# Cupriavidus metallidurans Rmet_3513 – ABC-type transporter, periplasmic component

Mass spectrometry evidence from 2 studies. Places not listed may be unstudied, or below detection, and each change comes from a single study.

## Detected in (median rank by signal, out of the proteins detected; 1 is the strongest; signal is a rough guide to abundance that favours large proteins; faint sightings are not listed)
• cultured cells; no. 310 of 1900 (2 studies, 170 to 440)

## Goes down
• Cupriavidus metallidurans CH34 cells in mineral water; copper (5 h) vs untreated: 2.4× (n=3)
• Cupriavidus metallidurans CH34 cells in mineral water; copper (24 h) vs untreated: 8.1× (n=3)
• Cupriavidus metallidurans CH34 cells in mineral water; copper (5 days) vs untreated: 4.6× (n=3)
• Cupriavidus metallidurans CH34 cells in mineral water; copper ions (2 days) vs untreated: 13× (n=3)
• Cupriavidus metallidurans CH34 cells in mineral water; copper ions (3 days) vs untreated: 7.7× (n=3)
• Cupriavidus metallidurans CH34 cells in mineral water; copper ions (4 days) vs untreated: 11× (n=3)